LOC100284967 VWFA domain-containing protein, Zea mays [A0A804RJD3]

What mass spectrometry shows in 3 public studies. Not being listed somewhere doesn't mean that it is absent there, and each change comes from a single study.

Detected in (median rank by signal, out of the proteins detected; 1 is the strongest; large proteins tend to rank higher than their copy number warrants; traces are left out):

- leaf  rank 120 of 1500 (1 study)
- root  rank 410 of 1000 (3 studies, 190 to 1300)

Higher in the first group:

- PEG osmotic stress vs control in sensitive line — leaves of popcorn maize seedlings of the osmotic-sensitive inbred line 1877-3 — 1.8-fold (n=3)